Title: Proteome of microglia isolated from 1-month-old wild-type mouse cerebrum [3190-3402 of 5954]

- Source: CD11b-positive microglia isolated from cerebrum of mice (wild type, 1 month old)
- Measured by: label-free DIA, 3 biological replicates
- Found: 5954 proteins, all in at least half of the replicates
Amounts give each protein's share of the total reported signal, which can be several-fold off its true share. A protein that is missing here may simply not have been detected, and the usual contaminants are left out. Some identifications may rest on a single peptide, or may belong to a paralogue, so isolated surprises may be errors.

- Xpnpep3, Xaa-Pro aminopeptidase 3 [B7ZMP1] [25 ppm]
- Timm9, Mitochondrial import inner membrane translocase subunit Tim9 [Q9WV98] [25 ppm]
- Scoc, Short coiled-coil protein [Q78YZ6] [25 ppm]
- Akt1s1, Proline-rich AKT1 substrate 1 [Q9D1F4] [25 ppm]
- Stx16, Syntaxin-16 [Q8BVI5] [25 ppm]
- Mapk10, Mitogen-activated protein kinase 10 [Q61831] [25 ppm]
- Mcm6, DNA replication licensing factor MCM6 [P97311] [25 ppm]
- Slc8a1, Sodium/calcium exchanger 1 [P70414] [25 ppm]
- Cers2, Ceramide synthase 2 [Q924Z4] [25 ppm]
- Ipo4, Importin-4 [Q8VI75] [25 ppm]
- Lin7a, Protein lin-7 homolog A [Q8JZS0] [25 ppm]
- Stag1, Cohesin subunit SA-1 [Q9D3E6] [25 ppm]
- Aldh1a1, Aldehyde dehydrogenase 1A1 [P24549] [25 ppm]
- Plxdc2, Plexin domain-containing protein 2 [Q9DC11] [25 ppm]
- Nln, Neurolysin, mitochondrial [Q91YP2] [25 ppm]
- Nubp2, Cytosolic Fe-S cluster assembly factor NUBP2 [Q9R061] [25 ppm]
- Acad10, Acyl-CoA dehydrogenase family member 10 [Q8K370] [25 ppm]
- Szrd1, SUZ RNA-binding domain-containing [Q6NXN1] [25 ppm]
- Sympk, Symplekin [Q80X82] [25 ppm]
- Inpp1, Inositol polyphosphate 1-phosphatase [P49442] [25 ppm]
- Vcpip1, Deubiquitinating protein VCPIP1 [Q8CDG3] [25 ppm]
- Prkd3, Serine/threonine-protein kinase D3 [Q8K1Y2] [25 ppm]
- Wbp11, WW domain-binding protein 11 [Q923D5] [25 ppm]
- Napb, Beta-soluble NSF attachment protein [P28663] [25 ppm]
- Celf1, CUGBP Elav-like family member 1 [P28659] [25 ppm]
- Faah, Fatty-acid amide hydrolase 1 [O08914] [25 ppm]
- Polr2b, DNA-directed RNA polymerase II subunit RPB2 [Q8CFI7] [25 ppm]
- Cd48, CD48 antigen [P18181] [25 ppm]
- Snrnp27, U4/U6.U5 small nuclear ribonucleoprotein 27 kDa protein [Q8K194] [25 ppm]
- Myo1e, Unconventional myosin-Ie [E9Q634] [25 ppm]
- Tax1bp1, Tax1-binding protein 1 homolog [Q3UKC1] [25 ppm]
- Srpra, Signal recognition particle receptor subunit alpha [Q9DBG7] [25 ppm]
- Ubxn4, UBX domain-containing protein 4 [Q8VCH8] [25 ppm]
- Mtcl2, Microtubule cross-linking factor 2 [E1U8D0] [25 ppm]
- Atxn3, Ataxin-3 [Q9CVD2] [25 ppm]
- Cpsf1, Cleavage and polyadenylation specificity factor subunit 1 [Q9EPU4] [25 ppm]
- Ubl4a, Ubiquitin-like protein 4A [P21126] [25 ppm]
- Serpini1, Neuroserpin [O35684] [25 ppm]
- Macrod1, ADP-ribose glycohydrolase MACROD1 [Q922B1] [25 ppm]
- Pdpk1, 3-phosphoinositide-dependent protein kinase 1 [Q9Z2A0] [25 ppm]
- Tmem167a, Protein kish-A [Q9CR64] [24 ppm]
- Myof, Myoferlin [Q69ZN7] [24 ppm]
- Eif2ak2, Interferon-induced, double-stranded RNA-activated protein kinase [Q03963] [24 ppm]
- Gdpd1, Lysophospholipase D GDPD1 [Q9CRY7] [24 ppm]
- Clptm1l, Lipid scramblase CLPTM1L [Q8BXA5] [24 ppm]
- Eif1a, Eukaryotic translation initiation factor 1A [Q60872] [24 ppm]
- Exosc2, Exosome complex component RRP4 [Q8VBV3] [24 ppm]
- Dnajc1, DnaJ homolog subfamily C member 1 [Q61712] [24 ppm]
- Epn3, Epsin-3 [Q91W69] [24 ppm]
- Evi2a, Protein EVI2A [P20934] [24 ppm]
- Stau1, Double-stranded RNA-binding protein Staufen homolog 1 [Q9Z108] [24 ppm]
- Ppp1r8, Nuclear inhibitor of protein phosphatase 1 [Q8R3G1] [24 ppm]
- Tor1b, Torsin-1B [Q9ER41] [24 ppm]
- Bag3, BAG family molecular chaperone regulator 3 [Q9JLV1] [24 ppm]
- Camta2, Calmodulin-binding transcription activator 2 [Q80Y50] [24 ppm]
- Psmd10, 26S proteasome non-ATPase regulatory subunit 10 [Q9Z2X2] [24 ppm]
- Chmp2b, Charged multivesicular body protein 2b [Q8BJF9] [24 ppm]
- Ube2a, Ubiquitin-conjugating enzyme E2 A [Q9Z255] [24 ppm]
- Nfkbib, NF-kappa-B inhibitor beta [Q60778] [24 ppm]
- Tra2a, Transformer-2 protein homolog alpha [Q6PFR5] [24 ppm]
- Cask, Peripheral plasma membrane protein CASK [O70589] [24 ppm]
- Ppfia2, Liprin-alpha-2 [Q8BSS9] [24 ppm]
- Gpr37l1, G-protein coupled receptor 37-like 1 [Q99JG2] [24 ppm]
- Smarca5, SWI/SNF-related matrix-associated actin-dependent regulator of chromatin subfamily A member 5 [Q91ZW3] [24 ppm]
- Ptpmt1, Phosphatidylglycerophosphatase and protein-tyrosine phosphatase 1 [Q66GT5] [24 ppm]
- Hps4, BLOC-3 complex member HPS4 [Q99KG7] [24 ppm]
- Ciao3, Cytosolic iron-sulfur assembly component 3 [Q7TMW6] [24 ppm]
- Lsm14a, Protein LSM14 homolog A [Q8K2F8] [24 ppm]
- Rab9a, Ras-related protein Rab-9A [Q9R0M6] [24 ppm]
- Mbd3, Methyl-CpG-binding domain protein 3 [Q9Z2D8] [24 ppm]
- Cwf19l1, CWF19-like protein 1 [Q8CI33] [24 ppm]
- Polr2a, DNA-directed RNA polymerase II subunit RPB1 [P08775] [24 ppm]
- Fermt2, Fermitin family homolog 2 [Q8CIB5] [24 ppm]
- Prmt9, Protein arginine N-methyltransferase 9 [Q3U3W5] [24 ppm]
- Larp7, La-related protein 7 [Q05CL8] [24 ppm]
- Arglu1, Arginine and glutamate-rich protein 1 [Q3UL36] [24 ppm]
- Armc8, Armadillo repeat-containing protein 8 [Q9DBR3] [24 ppm]
- Camp, Cathelicidin antimicrobial peptide [P51437] [24 ppm]
- Snrpb2, U2 small nuclear ribonucleoprotein B'' [Q9CQI7] [24 ppm]
- C3ar1, C3a anaphylatoxin chemotactic receptor [O09047] [24 ppm]
- Dcaf7, DDB1- and CUL4-associated factor 7 [P61963] [24 ppm]
- Ppp4r2, Serine/threonine-protein phosphatase 4 regulatory subunit 2 [Q0VGB7] [24 ppm]
- Nr2c2ap, Nuclear receptor 2C2-associated protein [Q3TV70] [24 ppm]
- Gatad2b, Transcriptional repressor p66-beta [Q8VHR5] [24 ppm]
- Tamm41, Phosphatidate cytidylyltransferase, mitochondrial [Q3TUH1] [24 ppm]
- Edil3, EGF-like repeat and discoidin I-like domain-containing protein 3 [O35474] [24 ppm]
- Akap8, A-kinase anchor protein 8 [Q9DBR0] [24 ppm]
- Itpr3, Inositol 1,4,5-trisphosphate-gated calcium channel ITPR3 [P70227] [24 ppm]
- Snx14, Sorting nexin-14 [Q8BHY8] [24 ppm]
- Exosc8, Exosome complex component RRP43 [Q9D753] [24 ppm]
- Gna11, Guanine nucleotide-binding protein subunit alpha-11 [P21278] [24 ppm]
- Cmklr1, Chemerin-like receptor 1 [P97468] [23 ppm]
- Lrrfip2, Leucine-rich repeat flightless-interacting protein 2 [Q91WK0] [23 ppm]
- Trim36, E3 ubiquitin-protein ligase Trim36 [Q80WG7] [23 ppm]
- Pex11b, Peroxisomal membrane protein 11B [Q9Z210] [23 ppm]
- Ppcs, Phosphopantothenate--cysteine ligase [Q8VDG5] [23 ppm]
- Arhgef40, Rho guanine nucleotide exchange factor 40 [Q3UPH7] [23 ppm]
- Ctnna1, Catenin alpha-1 [P26231] [23 ppm]
- Lrba, Lipopolysaccharide-responsive and beige-like anchor protein [Q9ESE1] [23 ppm]
- Mtor, Serine/threonine-protein kinase mTOR [Q9JLN9] [23 ppm]
- Tmem230, Transmembrane protein 230 [Q8CIB6] [23 ppm]
- Galnt1, Polypeptide N-acetylgalactosaminyltransferase 1 [O08912] [23 ppm]
- Ktn1, Kinectin [Q61595] [23 ppm]
- Snx8, Sorting nexin-8 [Q8CFD4] [23 ppm]
- Kif3b, Kinesin-like protein KIF3B [Q61771] [23 ppm]
- Cyth1, Cytohesin-1 [Q9QX11] [23 ppm]
- Mycbp2, E3 ubiquitin-protein ligase MYCBP2 [Q7TPH6] [23 ppm]
- Cdkn2c, Cyclin-dependent kinase 4 inhibitor C [Q60772] [23 ppm]
- Sptlc2, Serine palmitoyltransferase 2 [P97363] [23 ppm]
- Nup43, Nucleoporin Nup43 [P59235] [23 ppm]
- Nfyb, Nuclear transcription factor Y subunit beta [P63139] [23 ppm]
- Cstf1, Cleavage stimulation factor subunit 1 [Q99LC2] [23 ppm]
- App, Amyloid-beta precursor protein [P12023] [23 ppm]
- Inpp5f, Phosphatidylinositide phosphatase SAC2 [Q8CDA1] [23 ppm]
- Scaf8, SR-related and CTD-associated factor 8 [Q6DID3] [23 ppm]
- Acsl6, Long-chain-fatty-acid--CoA ligase 6 [Q91WC3] [23 ppm]
- Txlna, Alpha-taxilin [Q6PAM1] [23 ppm]
- Ppp1r11, E3 ubiquitin-protein ligase PPP1R11 [Q8K1L5] [23 ppm]
- Timm10, Mitochondrial import inner membrane translocase subunit Tim10 [P62073] [23 ppm]
- Lmf1, Lipase maturation factor 1 [Q3U3R4] [23 ppm]
- Pip4p2, Type 2 phosphatidylinositol 4,5-bisphosphate 4-phosphatase [Q9CZX7] [23 ppm]
- Mta3, Metastasis-associated protein MTA3 [Q924K8] [23 ppm]
- Ppp2r2d, Serine/threonine-protein phosphatase 2A 55 kDa regulatory subunit B delta isoform [Q925E7] [23 ppm]
- Borcs6, BLOC-1-related complex subunit 6 [Q9D6W8] [23 ppm]
- Mvb12a, Multivesicular body subunit 12A [Q78HU3] [23 ppm]
- Stx17, Syntaxin-17 [Q9D0I4] [23 ppm]
- Ube2r2, Ubiquitin-conjugating enzyme E2 R2 [Q6ZWZ2] [23 ppm]
- Grem2, Gremlin-2 [O88273] [23 ppm]
- Rbm26, RNA-binding protein 26 [Q6NZN0] [23 ppm]
- Srp19, Signal recognition particle 19 kDa protein [Q9D7A6] [23 ppm]
- Lamb2, Laminin subunit beta-2 [Q61292] [23 ppm]
- Mcat, Malonyl-CoA-acyl carrier protein transacylase, mitochondrial [Q8R3F5] [23 ppm]
- Lyrm4, LYR motif-containing protein 4 [Q8K215] [23 ppm]
- Sgpp1, Sphingosine-1-phosphate phosphatase 1 [Q9JI99] [23 ppm]
- Nfyc, Nuclear transcription factor Y subunit gamma [P70353] [23 ppm]
- Exosc5, Exosome complex component RRP46 [Q9CRA8] [23 ppm]
- Q8WUR0, Protein C19orf12 homolog [23 ppm]
- Iws1, Protein IWS1 homolog [Q8C1D8] [23 ppm]
- Cactin, Splicing factor Cactin [Q9CS00] [23 ppm]
- Naa35, N-alpha-acetyltransferase 35, NatC auxiliary subunit [Q6PHQ8] [23 ppm]
- Rbbp5, Retinoblastoma-binding protein 5 [Q8BX09] [23 ppm]
- Adam17, Disintegrin and metalloproteinase domain-containing protein 17 [Q9Z0F8] [23 ppm]
- Chm, Rab proteins geranylgeranyltransferase component A 1 [Q9QXG2] [23 ppm]
- Bag5, BAG family molecular chaperone regulator 5 [Q8CI32] [23 ppm]
- Mrgbp, MRG/MORF4L-binding protein [Q9DAT2] [23 ppm]
- Ppip5k2, Inositol hexakisphosphate and diphosphoinositol-pentakisphosphate kinase 2 [Q6ZQB6] [23 ppm]
- Vamp1, Vesicle-associated membrane protein 1 [Q62442] [23 ppm, detected in 2 of 3]
- Galt, Galactose-1-phosphate uridylyltransferase [Q03249] [23 ppm]
- Usp10, Ubiquitin carboxyl-terminal hydrolase 10 [P52479] [23 ppm]
- Ghitm, Growth hormone-inducible transmembrane protein [Q91VC9] [23 ppm]
- Seh1l, Nucleoporin SEH1 [Q8R2U0] [23 ppm]
- Ppp4r3b, Serine/threonine-protein phosphatase 4 regulatory subunit 3B [Q922R5] [23 ppm]
- Clcn7, H(+)/Cl(-) exchange transporter 7 [O70496] [23 ppm]
- Crnkl1, Crooked neck-like protein 1 [P63154] [23 ppm]
- Tmem192, Transmembrane protein 192 [Q9CXT7] [23 ppm]
- Gbp2, Guanylate-binding protein 2 [Q9Z0E6] [23 ppm]
- Ifi30, Gamma-interferon-inducible lysosomal thiol reductase [Q9ESY9] [22 ppm]
- Naip2, Baculoviral IAP repeat-containing protein 1b [Q9QUK4] [22 ppm]
- Man1a1, Mannosyl-oligosaccharide 1,2-alpha-mannosidase IA [P45700] [22 ppm]
- Crip1, Cysteine-rich protein 1 [P63254] [22 ppm]
- Dhx29, ATP-dependent RNA helicase DHX29 [Q6PGC1] [22 ppm]
- Erg28, Ergosterol biosynthetic protein 28 homolog [Q9ERY9] [22 ppm]
- Tom1l2, TOM1-like protein 2 [Q5SRX1] [22 ppm]
- Mapt, Microtubule-associated protein tau [P10637] [22 ppm]
- Agpat5, 1-acyl-sn-glycerol-3-phosphate acyltransferase epsilon [Q9D1E8] [22 ppm]
- Mrrf, Ribosome-recycling factor, mitochondrial [Q9D6S7] [22 ppm]
- Tmem109, Voltage-gated monoatomic cation channel TMEM109 [Q3UBX0] [22 ppm]
- Ikbkg, NF-kappa-B essential modulator [O88522] [22 ppm]
- Fam76b, Protein FAM76B [Q80XP8] [22 ppm]
- Ncbp2, Nuclear cap-binding protein subunit 2 [Q9CQ49] [22 ppm]
- H3c1, Histone H3.1 [P68433] [22 ppm]
- Golga2, Golgin subfamily A member 2 [Q921M4] [22 ppm]
- Nhp2, H/ACA ribonucleoprotein complex subunit 2 [Q9CRB2] [22 ppm]
- Snca, Alpha-synuclein [O55042] [22 ppm]
- Cntn1, Contactin-1 [P12960] [22 ppm]
- Ap4m1, AP-4 complex subunit mu-1 [Q9JKC7] [22 ppm]
- Mal2, Protein MAL2 [Q8BI08] [22 ppm]
- Atp7a, Copper-transporting ATPase 1 [Q64430] [22 ppm]
- Derl2, Derlin-2 [Q8BNI4] [22 ppm]
- Pum1, Pumilio homolog 1 [Q80U78] [22 ppm]
- Bpgm, Bisphosphoglycerate mutase [P15327] [22 ppm]
- Wwp2, NEDD4-like E3 ubiquitin-protein ligase WWP2 [Q9DBH0] [22 ppm]
- Parp14, Protein mono-ADP-ribosyltransferase PARP14 [Q2EMV9] [22 ppm]
- Fam120c, Constitutive coactivator of PPAR-gamma-like protein 2 [Q8C3F2] [22 ppm]
- Pls3, Plastin-3 [Q99K51] [22 ppm]
- Yipf5, Protein YIPF5 [Q9EQQ2] [22 ppm]
- Nup188, Nucleoporin NUP188 [Q6ZQH8] [22 ppm]
- Wdr48, WD repeat-containing protein 48 [Q8BH57] [22 ppm]
- Cln5, Bis(monoacylglycero)phosphate synthase CLN5 [Q3UMW8] [22 ppm]
- Crym, Ketimine reductase mu-crystallin [O54983] [22 ppm]
- Exosc1, Exosome complex component CSL4 [Q9DAA6] [22 ppm]
- Matk, Megakaryocyte-associated tyrosine-protein kinase [P41242] [22 ppm]
- Map3k7, Mitogen-activated protein kinase kinase kinase 7 [Q62073] [22 ppm]
- Sv2a, Synaptic vesicle glycoprotein 2A [Q9JIS5] [22 ppm]
- Zc3h11a, Zinc finger CCCH domain-containing protein 11A [Q6NZF1] [22 ppm]
- Nop9, Nucleolar protein 9 [Q8BMC4] [22 ppm]
- Alg9, Alpha-1,2-mannosyltransferase ALG9 [Q8VDI9] [22 ppm]
- Atp12a, Potassium-transporting ATPase alpha chain 2 [Q9Z1W8] [22 ppm]
- Nenf, Neudesin [Q9CQ45] [22 ppm]
- Zc3h4, Zinc finger CCCH domain-containing protein 4 [Q6ZPZ3] [22 ppm]
- Ube2b, Ubiquitin-conjugating enzyme E2 B [P63147] [22 ppm]
- Kyat3, Kynurenine--oxoglutarate transaminase 3 [Q71RI9] [22 ppm]
- Dpp9, Dipeptidyl peptidase 9 [Q8BVG4] [22 ppm]
- Zc3hc1, Zinc finger C3HC-type protein 1 [Q80YV2] [22 ppm]
- Bloc1s4, Biogenesis of lysosome-related organelles complex 1 subunit 4 [Q8VED2] [22 ppm]
- Aopep, Aminopeptidase O [Q8BXQ6] [22 ppm]
- Adnp, Activity-dependent neuroprotector homeobox protein [Q9Z103] [22 ppm]
- Mapre2, Microtubule-associated protein RP/EB family member 2 [Q8R001] [22 ppm]
- Scpep1, Retinoid-inducible serine carboxypeptidase [Q920A5] [22 ppm]
- Slc38a9, Neutral amino acid transporter 9 [Q8BGD6] [22 ppm]
- Vps37c, Vacuolar protein sorting-associated protein 37C [Q8R105] [22 ppm]
- Tab2, TGF-beta-activated kinase 1 and MAP3K7-binding protein 2 [Q99K90] [22 ppm]
- Mx1, Interferon-induced GTP-binding protein Mx1 [P09922] [22 ppm]